I79_004483 Interferon-inducible protein, Cricetulus griseus [G3H2R3]

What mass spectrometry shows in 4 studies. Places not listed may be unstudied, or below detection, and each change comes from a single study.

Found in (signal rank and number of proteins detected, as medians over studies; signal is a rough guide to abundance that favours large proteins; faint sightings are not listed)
  CHO-K1GS cells — no. 2800 of 4700 (1 study)
  CHO-K1 cells — no. 2800 of 4200 (2 studies, 2000 to 3600)

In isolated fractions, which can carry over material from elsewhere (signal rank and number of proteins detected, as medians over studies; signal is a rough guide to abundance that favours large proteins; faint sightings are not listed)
  CHO cells, subcellular fractions pooled — no. 1200 of 4600 (1 study)

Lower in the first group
  non-antibody-producing CHO-K1GS cells grown in shake-flask culture | stationary phase (168 h) vs exponential growth phase (96 h) | 1.7x (n=4)